NP_001231403.1 – peroxiredoxin-2 in Sus scrofa

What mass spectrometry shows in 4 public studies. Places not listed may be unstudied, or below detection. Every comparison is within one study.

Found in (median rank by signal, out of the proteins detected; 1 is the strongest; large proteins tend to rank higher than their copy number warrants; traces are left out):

• maxillary alveolar bone — #74 of 430 (1 study)
• muscle satellite cells — #190 of 2700 (1 study)
• mandibular alveolar bone — #87 of 400 (1 study)
• skeletal muscle (thigh) — #180 of 1700 (1 study)
• triceps brachii muscle — #140 of 950 (1 study)
• skeletal muscle — #190 of 1800 (2 studies, 170 to 210)
• skeletal muscle (upper arm) — #190 of 1600 (1 study)
• biceps femoris muscle — #150 of 910 (1 study)
• heart — #190 of 1300 (2 studies, 130 to 240)